# LOC_Os12g18900, cysteine desulfurase in Oryza sativa

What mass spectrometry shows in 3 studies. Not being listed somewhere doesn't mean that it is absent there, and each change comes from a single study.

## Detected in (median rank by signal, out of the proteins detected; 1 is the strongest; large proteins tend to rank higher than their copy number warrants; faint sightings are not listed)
- leaf (Oryza sativa with Magnaporthe oryzae): #460 of 2300 (1 study)
- leaf: #1700 of 7500 (3 studies, 330 to 3000)
- seed: #3400 of 6000 (1 study)